## GALNS (Chondroitinsulfatase), Gallus gallus [A0A1D5PM49]

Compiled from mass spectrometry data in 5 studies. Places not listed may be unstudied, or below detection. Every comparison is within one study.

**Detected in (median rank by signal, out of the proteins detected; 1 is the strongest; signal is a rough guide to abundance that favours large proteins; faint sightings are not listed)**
midbrain	rank 1900 of 5800 (1 study)
chondrogenic micromass culture	rank 2400 of 5900 (1 study)
liver	rank 2600 of 5300 (1 study)
brain	rank 3500 of 6300 (1 study)

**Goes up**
chondrogenic micromass cultures from chicken embryonic limb bud chondroprogenitor cells | day 15 vs day 1 of chondrogenic culture | 7x (n=3)
chondrogenic micromass cultures from chicken embryonic limb bud chondroprogenitor cells | day 6 vs day 1 of chondrogenic culture | 3.6x (n=3)

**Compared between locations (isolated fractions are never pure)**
Gallus gallus embryo cells | migrasomes (collagen) vs cell body | 2.6x higher (n=3)
Gallus gallus embryo cells | migrasomes (trypsin) vs cell body | 3.2x higher (n=2)